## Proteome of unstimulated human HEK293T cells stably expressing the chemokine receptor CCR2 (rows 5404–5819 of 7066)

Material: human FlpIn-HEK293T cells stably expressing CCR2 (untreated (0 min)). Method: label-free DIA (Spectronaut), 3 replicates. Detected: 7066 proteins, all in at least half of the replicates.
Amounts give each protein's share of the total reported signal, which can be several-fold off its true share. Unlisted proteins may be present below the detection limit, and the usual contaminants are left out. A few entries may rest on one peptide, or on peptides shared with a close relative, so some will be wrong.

NF-kappa-B inhibitor-interacting Ras-like protein 2 (NKIRAS2): 5.1 ppm; Myotubularin-related protein 12 (MTMR12): 5.1 ppm; BolA-like protein 3 (BOLA3): 5.1 ppm; Large neutral amino acids transporter small subunit 1 (SLC7A5): 5.1 ppm; Golgin subfamily A member 4 (GOLGA4): 5.1 ppm; NEDD4-binding protein 1 (N4BP1): 5.1 ppm; Ankyrin repeat and SOCS box protein 3 (ASB3): 5.1 ppm; Ubiquitin carboxyl-terminal hydrolase 36 (USP36): 5.1 ppm; HAUS augmin-like complex subunit 7 (HAUS7): 5.1 ppm; Inositol 1,4,5-trisphosphate-gated calcium channel ITPR2 (ITPR2): 5.1 ppm; BolA-like protein 1 (BOLA1): 5.1 ppm; ATP-dependent (S)-NAD(P)H-hydrate dehydratase (NAXD): 5.1 ppm; Polycomb group RING finger protein 5 (PCGF5): 5.1 ppm; Zinc finger and BTB domain-containing protein 21 (ZBTB21): 5.1 ppm; DNA excision repair protein ERCC-1 (ERCC1): 5.1 ppm; PABIR family member 2 (PABIR2): 5.1 ppm; Armadillo repeat-containing protein 5 (ARMC5): 5 ppm; Fanconi anemia group A protein (FANCA): 5 ppm; Type-1 angiotensin II receptor-associated protein (AGTRAP): 5 ppm; UAP56-interacting factor (FYTTD1): 5 ppm; Uncharacterized protein FAM241A (FAM241A): 5 ppm; Progesterone-induced-blocking factor 1 (PIBF1): 5 ppm; Alpha-N-acetylglucosaminidase (NAGLU): 5 ppm; Ras-responsive element-binding protein 1 (RREB1): 5 ppm; Cordon-bleu protein-like 1 (COBLL1): 5 ppm.
COMM domain-containing protein 10 (COMMD10): 5 ppm; LETM1 domain-containing protein 1 (LETMD1): 5 ppm; SWI/SNF-related matrix-associated actin-dependent regulator of chromatin subfamily D member 3 (SMARCD3): 5 ppm; Protein archease (ZBTB8OS): 5 ppm; Neutral amino acid transporter 9 (SLC38A9): 5 ppm; MARVEL domain-containing protein 2 (MARVELD2): 5 ppm; Scinderin (SCIN): 5 ppm; RNA-binding protein 7 (RBM7): 5 ppm; Isobutyryl-CoA dehydrogenase, mitochondrial (ACAD8): 5 ppm; Cytochrome b-c1 complex subunit 10 (UQCR11): 5 ppm; HMG domain-containing protein 4 (HMGXB4): 5 ppm; STARD3 N-terminal-like protein (STARD3NL): 5 ppm; DmX-like protein 2 (DMXL2): 5 ppm; Mediator of RNA polymerase II transcription subunit 7 (MED7): 5 ppm; Zinc finger protein RFP (TRIM27): 5 ppm; Kinesin-like protein KIF15 (KIF15): 5 ppm; Nicotinate-nucleotide pyrophosphorylase [carboxylating] (QPRT): 5 ppm; Golgin subfamily A member 7 (GOLGA7): 4.9 ppm; Serine/threonine-protein kinase B-raf (BRAF): 4.9 ppm; Transmembrane emp24 domain-containing protein 1 (TMED1): 4.9 ppm; Sorting nexin-24 (SNX24): 4.9 ppm; E3 SUMO-protein ligase CBX4 (CBX4): 4.9 ppm; UV radiation resistance-associated gene protein (UVRAG): 4.9 ppm; Ran-binding protein 6 (RANBP6): 4.9 ppm; DnaJ homolog subfamily C member 13 (DNAJC13): 4.9 ppm.
Lysine-specific demethylase RSBN1L (RSBN1L): 4.9 ppm; Cadherin EGF LAG seven-pass G-type receptor 1 (CELSR1): 4.9 ppm; Centrosomal protein of 120 kDa (CEP120): 4.9 ppm; Ral GTPase-activating protein subunit alpha-1 (RALGAPA1): 4.9 ppm; Vacuolar ATPase assembly protein VMA12 (VMA12): 4.9 ppm; Kinesin-like protein KIF7 (KIF7): 4.9 ppm; Calcium uptake protein 2, mitochondrial (MICU2): 4.9 ppm; Nitric oxide-associated protein 1 (NOA1): 4.9 ppm; Single-stranded DNA-binding protein 3 (SSBP3): 4.9 ppm; Methyltransferase-like 26 (METTL26): 4.9 ppm; Trinucleotide repeat-containing gene 6B protein (TNRC6B): 4.9 ppm; Protein sel-1 homolog 1 (SEL1L): 4.9 ppm; Transcription factor 12 (TCF12): 4.9 ppm; Low density lipoprotein receptor adapter protein 1 (LDLRAP1): 4.8 ppm; Carnosine N-methyltransferase (CARNMT1): 4.8 ppm; WD repeat and coiled-coil-containing protein (WDCP): 4.8 ppm; GH3 domain-containing protein (GHDC): 4.8 ppm; Glycerol kinase 2 (GK2): 4.8 ppm; Centromere protein C (CENPC): 4.8 ppm; Serine/threonine-protein kinase VRK2 (VRK2): 4.8 ppm; Small integral membrane protein 12 (SMIM12): 4.8 ppm; Nuclear factor related to kappa-B-binding protein (NFRKB): 4.8 ppm; Cysteine protease ATG4C (ATG4C): 4.8 ppm; N-acetylgalactosamine kinase (GALK2): 4.8 ppm; Bromodomain and PHD finger-containing protein 3 (BRPF3): 4.8 ppm.
Putative heat shock protein HSP 90-alpha A4 (HSP90AA4P): 4.8 ppm; Nuclear prelamin A recognition factor (NARF): 4.8 ppm, seen in 2 of 3; Solute carrier family 12 member 7 (SLC12A7): 4.8 ppm; Transmembrane protein 222 (TMEM222): 4.8 ppm; OTU domain-containing protein 7B (OTUD7B): 4.8 ppm; Alpha-1,3/1,6-mannosyltransferase ALG2 (ALG2): 4.8 ppm; GTP-binding protein 2 (GTPBP2): 4.8 ppm; Poly [ADP-ribose] polymerase 2 (PARP2): 4.8 ppm; MSL complex subunit 3 (MSL3): 4.8 ppm; Iron-sulfur cluster assembly 1 homolog, mitochondrial (ISCA1): 4.8 ppm; Centrosomal protein of 135 kDa (CEP135): 4.8 ppm; Lethal(3)malignant brain tumor-like protein 3 (L3MBTL3): 4.8 ppm; Centrin-3 (CETN3): 4.8 ppm; Endoplasmic reticulum protein SC65 (P3H4): 4.8 ppm; Synaptic vesicle glycoprotein 2A (SV2A): 4.8 ppm; Diphosphoinositol polyphosphate phosphohydrolase 1 (NUDT3): 4.8 ppm; Calcium/calmodulin-dependent protein kinase type IV (CAMK4): 4.8 ppm; Transcription factor Sp2 (SP2): 4.8 ppm; ATP synthase subunit s, mitochondrial (DMAC2L): 4.8 ppm; V-type proton ATPase subunit D (ATP6V1D): 4.7 ppm; Histone-lysine N-methyltransferase SUV39H2 (SUV39H2): 4.7 ppm; Protein unc-119 homolog A (UNC119): 4.7 ppm; tRNA-splicing endonuclease subunit Sen2 (TSEN2): 4.7 ppm; Protein FAM177A1 (FAM177A1): 4.7 ppm; Translation factor GUF1, mitochondrial (GUF1): 4.7 ppm.
rRNA methyltransferase 1, mitochondrial (MRM1): 4.7 ppm; DNA-binding protein RFX5 (RFX5): 4.7 ppm; Olfactory receptor 4K3 (OR4K3): 4.7 ppm, seen in 2 of 3; tRNA-specific adenosine deaminase 2 (ADAT2): 4.7 ppm; PRKCA-binding protein (PICK1): 4.7 ppm; Zinc finger protein 281 (ZNF281): 4.7 ppm; Sperm surface protein Sp17 (SPA17): 4.7 ppm; Zinc finger protein 711 (ZNF711): 4.7 ppm; Mechanosensitive cation channel TMEM63A (TMEM63A): 4.7 ppm; Tumor necrosis factor alpha-induced protein 8 (TNFAIP8): 4.7 ppm; Pleckstrin homology domain-containing family A member 7 (PLEKHA7): 4.7 ppm; Raftlin (RFTN1): 4.7 ppm; Zinc finger protein 592 (ZNF592): 4.7 ppm; Palmitoyltransferase ZDHHC2 (ZDHHC2): 4.7 ppm; Tudor domain-containing protein 3 (TDRD3): 4.7 ppm; Histone-lysine N-methyltransferase 2A (KMT2A): 4.7 ppm; E3 ubiquitin-protein ligase LRSAM1 (LRSAM1): 4.7 ppm; GPI ethanolamine phosphate transferase 2, catalytic subunit (PIGG): 4.7 ppm; Ceramide synthase 1 (CERS1): 4.7 ppm; Cyanocobalamin reductase / alkylcobalamin dealkylase (MMACHC): 4.7 ppm; Kinesin light chain 3 (KLC3): 4.7 ppm; Protein mono-ADP-ribosyltransferase PARP4 (PARP4): 4.7 ppm; Death-associated protein 1 (DAP): 4.7 ppm; Interferon-stimulated 20 kDa exonuclease-like 2 (ISG20L2): 4.7 ppm; DNA replication ATP-dependent helicase/nuclease DNA2 (DNA2): 4.6 ppm.
Calmodulin-regulated spectrin-associated protein 1 (CAMSAP1): 4.6 ppm; Histone RNA hairpin-binding protein (SLBP): 4.6 ppm; Endoplasmic reticulum aminopeptidase 2 (ERAP2): 4.6 ppm; Retrotransposon Gag-like protein 6 (RTL6): 4.6 ppm; KxDL motif-containing protein 1 (KXD1): 4.6 ppm; EARP and GARP complex-interacting protein 1 (EIPR1): 4.6 ppm; BLOC-1-related complex subunit 8 (BORCS8): 4.6 ppm; Probable ATP-dependent RNA helicase DHX35 (DHX35): 4.6 ppm, seen in 2 of 3; Proto-oncogene c-Rel (REL): 4.6 ppm; Meiotic nuclear division protein 1 homolog (MND1): 4.6 ppm; Mixed lineage kinase domain-like protein (MLKL): 4.6 ppm; Calcium/calmodulin-dependent protein kinase type 1D (CAMK1D): 4.6 ppm, seen in 2 of 3; Histone acetyltransferase p300 (EP300): 4.6 ppm; Serine/threonine-protein kinase N3 (PKN3): 4.6 ppm; Lysine-specific demethylase 5A (KDM5A): 4.6 ppm; Phosphofurin acidic cluster sorting protein 2 (PACS2): 4.6 ppm; Alpha-catulin (CTNNAL1): 4.6 ppm; Sorting nexin-30 (SNX30): 4.6 ppm; Short-chain specific acyl-CoA dehydrogenase, mitochondrial (ACADS): 4.6 ppm; Single-strand selective monofunctional uracil DNA glycosylase (SMUG1): 4.6 ppm; PAN2-PAN3 deadenylation complex catalytic subunit PAN2 (PAN2): 4.6 ppm; Tetratricopeptide repeat protein 39C (TTC39C): 4.6 ppm; DNA replication factor Cdt1 (CDT1): 4.6 ppm; AN1-type zinc finger protein 5 (ZFAND5): 4.6 ppm; Autophagy-related protein 16-1 (ATG16L1): 4.6 ppm.
Transcription initiation factor TFIID subunit 5 (TAF5): 4.6 ppm; Citramalyl-CoA lyase, mitochondrial (CLYBL): 4.6 ppm; RNA-binding protein 45 (RBM45): 4.6 ppm; Anoctamin-6 (ANO6): 4.6 ppm; Myb-related protein B (MYBL2): 4.6 ppm; Centromere protein T (CENPT): 4.6 ppm; F-box only protein 3 (FBXO3): 4.6 ppm; Rotatin (RTTN): 4.6 ppm; Sodium-coupled neutral amino acid symporter 1 (SLC38A1): 4.6 ppm; DmX-like protein 1 (DMXL1): 4.6 ppm; Phagosome assembly factor 1 (PHAF1): 4.6 ppm; F-actin-uncapping protein LRRC16A (CARMIL1): 4.5 ppm; Diphosphoinositol polyphosphate phosphohydrolase 3-alpha (NUDT10/NUDT11): 4.5 ppm; Terminal nucleotidyltransferase 4B (TENT4B): 4.5 ppm; Cell cycle checkpoint control protein RAD9A (RAD9A): 4.5 ppm; Receptor expression-enhancing protein 3 (REEP3): 4.5 ppm; Apoptosis-stimulating of p53 protein 1 (PPP1R13B): 4.5 ppm; Epsin-2 (EPN2): 4.5 ppm; Zinc finger protein 224 (ZNF224): 4.5 ppm; NAD kinase (NADK): 4.5 ppm; NBAS subunit of NRZ tethering complex (NBAS): 4.5 ppm; RING-type E3 ubiquitin-protein ligase PPIL2 (PPIL2): 4.5 ppm; Lysine-specific demethylase 5B (KDM5B): 4.5 ppm; Calmin (CLMN): 4.5 ppm; Heparan sulfate glucosamine 3-O-sulfotransferase 6 (HS3ST6): 4.5 ppm.
Plasma membrane calcium-transporting ATPase 4 (ATP2B4): 4.5 ppm; Deubiquitinase DESI2 (DESI2): 4.5 ppm; Ankyrin repeat domain-containing protein 13A (ANKRD13A): 4.5 ppm; [F-actin]-monooxygenase MICAL3 (MICAL3): 4.5 ppm; Protein phosphatase 1 regulatory subunit 21 (PPP1R21): 4.5 ppm; Calcium-transporting ATPase type 2C member 1 (ATP2C1): 4.5 ppm; NLR family member X1 (NLRX1): 4.5 ppm; D-glucuronyl C5-epimerase (GLCE): 4.4 ppm; Unconventional myosin-IXb (MYO9B): 4.4 ppm; Membrane-bound acylglycerophosphatidylinositol O-acyltransferase MBOAT7 (MBOAT7): 4.4 ppm; General transcription factor IIH subunit 1 (GTF2H1): 4.4 ppm; Ceramide-1-phosphate transfer protein (CPTP): 4.4 ppm; Protein FAM171A2 (FAM171A2): 4.4 ppm; Transcription initiation factor TFIID subunit 1 (TAF1): 4.4 ppm; Slit homolog 2 protein (SLIT2): 4.4 ppm; Rho GTPase-activating protein 8 (ARHGAP8): 4.4 ppm; Cysteine protease ATG4A (ATG4A): 4.4 ppm; MICOS complex subunit MIC27 (APOOL): 4.4 ppm; PAN2-PAN3 deadenylation complex subunit PAN3 (PAN3): 4.4 ppm; E3 ubiquitin-protein ligase RNF185 (RNF185): 4.4 ppm; Protein FAM53C (FAM53C): 4.4 ppm; Max-binding protein MNT (MNT): 4.4 ppm; Small ribosomal subunit protein uS10m (MRPS10): 4.4 ppm; Protein FAM185A (FAM185A): 4.4 ppm; Mediator of RNA polymerase II transcription subunit 12 (MED12): 4.4 ppm.
Probable E3 ubiquitin-protein ligase HERC1 (HERC1): 4.4 ppm; Claspin (CLSPN): 4.4 ppm; All trans-polyprenyl-diphosphate synthase PDSS1 (PDSS1): 4.4 ppm; Ubiquitin carboxyl-terminal hydrolase 33 (USP33): 4.4 ppm; Serine/arginine-rich splicing factor 8 (SRSF8): 4.4 ppm; Melanoma inhibitory activity protein 2 (MIA2): 4.4 ppm; Glutathione S-transferase theta-2 (GSTT2/GSTT2B): 4.4 ppm; DnaJ homolog subfamily C member 5 (DNAJC5): 4.4 ppm; Histo-blood group ABO system transferase (ABO): 4.4 ppm; INO80 complex subunit C (INO80C): 4.3 ppm; GDP-fucose protein O-fucosyltransferase 2 (POFUT2): 4.3 ppm; Spermatogenesis-defective protein 39 homolog (VIPAS39): 4.3 ppm; Centrosomal protein of 85 kDa (CEP85): 4.3 ppm; Splicing factor Cactin (CACTIN): 4.3 ppm; GPN-loop GTPase 3 (GPN3): 4.3 ppm; Myotubularin (MTM1): 4.3 ppm; RalA-binding protein 1 (RALBP1): 4.3 ppm; Membrane cofactor protein (CD46): 4.3 ppm; UPF0696 protein C11orf68 (C11orf68): 4.3 ppm; Inhibitor of growth protein 5 (ING5): 4.3 ppm; Microspherule protein 1 (MCRS1): 4.3 ppm; Transcription elongation factor A protein-like 3 (TCEAL3): 4.3 ppm; Charged multivesicular body protein 4c (CHMP4C): 4.3 ppm; Midkine (MDK): 4.3 ppm; Tetratricopeptide repeat protein 7B (TTC7B): 4.3 ppm.
Dedicator of cytokinesis protein 5 (DOCK5): 4.3 ppm; Ubiquitin carboxyl-terminal hydrolase BAP1 (BAP1): 4.3 ppm; Homeobox protein Hox-A11 (HOXA11): 4.3 ppm; Lysine-specific demethylase 4A (KDM4A): 4.3 ppm; Dual specificity protein kinase CLK2 (CLK2): 4.3 ppm; E3 ubiquitin-protein ligase UHRF2 (UHRF2): 4.3 ppm; E3 ubiquitin-protein ligase RNF13 (RNF13): 4.3 ppm; Trimethyllysine dioxygenase, mitochondrial (TMLHE): 4.3 ppm; Epimerase family protein SDR39U1 (SDR39U1): 4.3 ppm; Aspartate beta-hydroxylase domain-containing protein 2 (ASPHD2): 4.3 ppm; Tumor necrosis factor receptor superfamily member 6 (FAS): 4.3 ppm; Carboxyl-terminal PDZ ligand of neuronal nitric oxide synthase protein (NOS1AP): 4.3 ppm; Mannosyl-oligosaccharide 1,2-alpha-mannosidase IB (MAN1A2): 4.3 ppm; Plexin-A2 (PLXNA2): 4.3 ppm; Transcription factor Sp1 (SP1): 4.2 ppm; Tetraspanin-6 (TSPAN6): 4.2 ppm; Ras-related protein R-Ras2 (RRAS2): 4.2 ppm; Nuclear nucleic acid-binding protein C1D (C1D): 4.2 ppm; E3 ubiquitin-protein ligase RNF10 (RNF10): 4.2 ppm; Proline-rich protein 12 (PRR12): 4.2 ppm; Ras association domain-containing protein 7 (RASSF7): 4.2 ppm; Constitutive coactivator of PPAR-gamma-like protein 2 (FAM120C): 4.2 ppm; Serine/threonine-protein kinase Nek1 (NEK1): 4.2 ppm; Distal membrane-arm assembly complex protein 1 (DMAC1): 4.2 ppm; Probable glutathione peroxidase 8 (GPX8): 4.2 ppm.
Mitotic spindle assembly checkpoint protein MAD2B (MAD2L2): 4.2 ppm; NHS-like protein 1 (NHSL1): 4.2 ppm; Denticleless protein homolog (DTL): 4.2 ppm; Synaptojanin-1 (SYNJ1): 4.2 ppm; Ankyrin repeat and MYND domain-containing protein 2 (ANKMY2): 4.2 ppm; Butyrophilin subfamily 2 member A1 (BTN2A1): 4.2 ppm; ARL14 effector protein (ARL14EP): 4.2 ppm; DNA helicase B (HELB): 4.2 ppm; Zinc finger CCHC-type and RNA-binding motif-containing protein 1 (ZCRB1): 4.2 ppm; Protein FAM83H (FAM83H): 4.2 ppm; AP-3 complex subunit mu-2 (AP3M2): 4.2 ppm; Signal peptide peptidase-like 2A (SPPL2A): 4.2 ppm; Bifunctional peptidase and arginyl-hydroxylase JMJD5 (KDM8): 4.2 ppm; Vezatin (VEZT): 4.2 ppm; Ceramide transfer protein (CERT1): 4.2 ppm; COMM domain-containing protein 4 (COMMD4): 4.2 ppm; Serine/threonine-protein phosphatase 2B catalytic subunit gamma isoform (PPP3CC): 4.2 ppm; Endoplasmic reticulum aminopeptidase 1 (ERAP1): 4.2 ppm; TATA box-binding protein-associated factor RNA polymerase I subunit C (TAF1C): 4.1 ppm; Membrane-associated guanylate kinase, WW and PDZ domain-containing protein 3 (MAGI3): 4.1 ppm; Ubiquitin-associated domain-containing protein 1 (UBAC1): 4.1 ppm; ATP-dependent DNA helicase Q4 (RECQL4): 4.1 ppm; Centrosomal protein of 78 kDa (CEP78): 4.1 ppm; Poly(A) RNA polymerase GLD2 (TENT2): 4.1 ppm; UPF0669 protein C6orf120 (C6orf120): 4.1 ppm.
Zinc transporter ZIP10 (SLC39A10): 4.1 ppm; Mediator of RNA polymerase II transcription subunit 6 (MED6): 4.1 ppm; AMMECR1-like protein (AMMECR1L): 4.1 ppm; Plakophilin-4 (PKP4): 4.1 ppm; Alpha-tubulin N-acetyltransferase 1 (ATAT1): 4.1 ppm; Coiled-coil domain-containing protein R3HCC1L (R3HCC1L): 4.1 ppm; Latent-transforming growth factor beta-binding protein 1 (LTBP1): 4.1 ppm; TGF-beta-activated kinase 1 and MAP3K7-binding protein 3 (TAB3): 4.1 ppm; Long-chain fatty acid transport protein 1 (SLC27A1): 4.1 ppm; Steroid hormone receptor ERR1 (ESRRA): 4.1 ppm; Ski oncogene (SKI): 4.1 ppm; Thioredoxin reductase-like selenoprotein T (SELENOT): 4.1 ppm; Homeobox protein Hox-B6 (HOXB6): 4.1 ppm; Probable U3 small nucleolar RNA-associated protein 11 (UTP11): 4.1 ppm; Calcineurin-binding protein cabin-1 (CABIN1): 4.1 ppm; Integral membrane protein 2B (ITM2B): 4.1 ppm; DIS3-like exonuclease 1 (DIS3L): 4.1 ppm; Ankyrin repeat domain-containing protein 26 (ANKRD26): 4.1 ppm; KICSTOR complex protein ITFG2 (ITFG2): 4.1 ppm; Adiponectin receptor protein 1 (ADIPOR1): 4.1 ppm; Adrenocortical dysplasia protein homolog (ACD): 4.1 ppm; Dynein light chain 2, cytoplasmic (DYNLL2): 4.1 ppm; Transcription factor AP-4 (TFAP4): 4.1 ppm; Uncharacterized protein FLJ45252 (Q6ZSR9): 4.1 ppm; Cell cycle checkpoint protein RAD17 (RAD17): 4 ppm.
Protein lin-37 homolog (LIN37): 4 ppm; Ankyrin repeat domain-containing protein 49 (ANKRD49): 4 ppm; Protein FAM118A (FAM118A): 4 ppm; BLOC-2 complex member HPS3 (HPS3): 4 ppm; Clathrin heavy chain 2 (CLTCL1): 4 ppm; Outer kinetochore KNL1 complex subunit KNL1 (KNL1): 4 ppm; Phosphatidylinositol 3-kinase catalytic subunit type 3 (PIK3C3): 4 ppm; Amyloid beta precursor like protein 2 (APLP2): 4 ppm; E3 SUMO-protein ligase PIAS1 (PIAS1): 4 ppm; Nuclear factor of activated T-cells 5 (NFAT5): 4 ppm; Pleckstrin homology domain-containing family A member 1 (PLEKHA1): 4 ppm; C-Maf-inducing protein (CMIP): 4 ppm; Dedicator of cytokinesis protein 4 (DOCK4): 4 ppm; CBP80/20-dependent translation initiation factor (CTIF): 4 ppm; SS18-like protein 2 (SS18L2): 4 ppm; Serine/threonine-protein kinase LATS1 (LATS1): 4 ppm; Acyl-coenzyme A thioesterase THEM4 (THEM4): 4 ppm; GATOR1 complex protein NPRL3 (NPRL3): 4 ppm; Serine/threonine-protein kinase 35 (STK35): 4 ppm; Protein FAM83G (FAM83G): 4 ppm; Plasmanylethanolamine desaturase 1 (PEDS1): 4 ppm; B-cell receptor-associated protein 29 (BCAP29): 4 ppm; Glutamate-rich protein 5 (ERICH5): 3.9 ppm; MAU2 chromatid cohesion factor homolog (MAU2): 3.9 ppm; Phostensin (PPP1R18): 3.9 ppm.
Histone acetyltransferase KAT2A (KAT2A): 3.9 ppm; Dual specificity mitogen-activated protein kinase kinase 5 (MAP2K5): 3.9 ppm; DNA-binding protein inhibitor ID-4 (ID4): 3.9 ppm; ADP-ribosylation factor-like protein 6 (ARL6): 3.9 ppm; Endothelial protein C receptor (PROCR): 3.9 ppm; Zinc finger protein 330 (ZNF330): 3.9 ppm; 40-kDa huntingtin-associated protein (F8A1): 3.9 ppm; Intraflagellar transport protein 52 homolog (IFT52): 3.9 ppm; EEF1A lysine methyltransferase 1 (EEF1AKMT1): 3.9 ppm; Dystrophin (DMD): 3.9 ppm; LIM domain only protein 7 (LMO7): 3.9 ppm; Macrophage-capping protein (CAPG): 3.9 ppm; Very long chain fatty acid elongase 7 (ELOVL7): 3.9 ppm; Receptor expression-enhancing protein 6 (REEP6): 3.9 ppm; Contactin-1 (CNTN1): 3.9 ppm; Protein max (MAX): 3.9 ppm; Nuclear receptor coactivator 2 (NCOA2): 3.9 ppm; DNA excision repair protein ERCC-6 (ERCC6): 3.9 ppm; FHF complex subunit HOOK-interacting protein 1B (FHIP1B): 3.9 ppm; 5'-nucleotidase domain-containing protein 3 (NT5DC3): 3.9 ppm; Protein EFR3 homolog B (EFR3B): 3.9 ppm; E3 SUMO-protein ligase PIAS4 (PIAS4): 3.9 ppm; DNA-directed RNA polymerase III subunit RPC8 (POLR3H): 3.9 ppm; Dynein axonemal light chain 4 (DNAL4): 3.9 ppm; Ephrin-B3 (EFNB3): 3.9 ppm.
Protein phosphatase 1 regulatory subunit 35 (PPP1R35): 3.9 ppm, seen in 2 of 3; Tubulin polymerization-promoting protein family member 3 (TPPP3): 3.9 ppm; H(+)/Cl(-) exchange transporter 7 (CLCN7): 3.9 ppm; Vacuolar protein sorting-associated protein 26C (VPS26C): 3.9 ppm; Phosphatidate cytidylyltransferase 2 (CDS2): 3.8 ppm; Mediator of RNA polymerase II transcription subunit 13-like (MED13L): 3.8 ppm; Neurogenic locus notch homolog protein 2 (NOTCH2): 3.8 ppm; Acyl-CoA (8-3)-desaturase (FADS1): 3.8 ppm; Tyrosine-protein kinase JAK1 (JAK1): 3.8 ppm; RNA-binding protein 38 (RBM38): 3.8 ppm; Breast cancer type 1 susceptibility protein (BRCA1): 3.8 ppm; Actin-related protein 5 (ACTR5): 3.8 ppm; EP300-interacting inhibitor of differentiation 2 (EID2): 3.8 ppm; Transcription factor E3 (TFE3): 3.8 ppm; Zinc finger protein 609 (ZNF609): 3.8 ppm; Stimulator of interferon genes protein (STING1): 3.8 ppm; Nuclear receptor coactivator 1 (NCOA1): 3.8 ppm; SWI/SNF-related matrix-associated actin-dependent regulator of chromatin subfamily A-like protein 1 (SMARCAL1): 3.8 ppm; Cytochrome P450 4X1 (CYP4X1): 3.8 ppm; Mitogen-activated protein kinase kinase kinase 20 (MAP3K20): 3.8 ppm; Iron-responsive element-binding protein 2 (IREB2): 3.8 ppm; DNA-binding protein REPIN1 (REPIN1): 3.8 ppm; Cytosolic endo-beta-N-acetylglucosaminidase (ENGASE): 3.8 ppm; Mitochondrial import inner membrane translocase subunit Tim17-A (TIMM17A): 3.8 ppm; Autophagy-related protein 13 (ATG13): 3.8 ppm.
SUMO-interacting motif-containing protein 1 (SIMC1): 3.8 ppm; Protein TANC1 (TANC1): 3.8 ppm; Tetratricopeptide repeat protein 21B (TTC21B): 3.8 ppm; Pyrroline-5-carboxylate reductase 1, mitochondrial (PYCR1): 3.8 ppm; STAGA complex 65 subunit gamma (SUPT7L): 3.8 ppm; E3 ubiquitin-protein ligase Praja-2 (PJA2): 3.8 ppm; F-box/WD repeat-containing protein 8 (FBXW8): 3.8 ppm; Retrotransposon Gag-like protein 8A (RTL8A): 3.8 ppm; Serine beta-lactamase-like protein LACTB, mitochondrial (LACTB): 3.8 ppm; Transcription factor GATA-4 (GATA4): 3.8 ppm; Peroxiredoxin-like 2C (PRXL2C): 3.8 ppm; Cytoplasmic dynein 2 light intermediate chain 1 (DYNC2LI1): 3.8 ppm; Rapamycin-insensitive companion of mTOR (RICTOR): 3.8 ppm; Squalene monooxygenase (SQLE): 3.8 ppm, seen in 2 of 3; AP-4 complex subunit mu-1 (AP4M1): 3.8 ppm; Rho guanine nucleotide exchange factor 5 (ARHGEF5): 3.7 ppm; Centromere protein U (CENPU): 3.7 ppm; F-box only protein 11 (FBXO11): 3.7 ppm; Delta-aminolevulinic acid dehydratase (ALAD): 3.7 ppm; ETS-related transcription factor Elf-2 (ELF2): 3.7 ppm; 3-oxoacyl-[acyl-carrier-protein] reductase (CBR4): 3.7 ppm; Exostosin-2 (EXT2): 3.7 ppm; Glycosyltransferase 8 domain-containing protein 1 (GLT8D1): 3.7 ppm; Protein preY, mitochondrial (PYURF): 3.7 ppm; General transcription factor 3C polypeptide 6 (GTF3C6): 3.7 ppm.
COMM domain-containing protein 7 (COMMD7): 3.7 ppm; Brefeldin A-inhibited guanine nucleotide-exchange protein 3 (ARFGEF3): 3.7 ppm; Programmed cell death protein 7 (PDCD7): 3.7 ppm; Cyclin-dependent kinase 8 (CDK8/CDK19): 3.7 ppm; Protein DENND6A (DENND6A): 3.7 ppm; Caspase-2 (CASP2): 3.7 ppm; Trans-3-hydroxy-L-proline dehydratase (L3HYPDH): 3.7 ppm; Mitotic deacetylase-associated SANT domain protein (MIDEAS): 3.7 ppm; A-kinase anchor protein 11 (AKAP11): 3.7 ppm; C-myc promoter-binding protein (DENND4A): 3.7 ppm; Armadillo repeat-containing X-linked protein 2 (ARMCX2): 3.7 ppm; SLAIN motif-containing protein 1 (SLAIN1): 3.7 ppm; NEDD4 family-interacting protein 1 (NDFIP1): 3.7 ppm; Beta-galactosidase-1-like protein 2 (GLB1L2): 3.6 ppm; RUN domain-containing protein 1 (RUNDC1): 3.6 ppm; Rho GTPase-activating protein 29 (ARHGAP29): 3.6 ppm.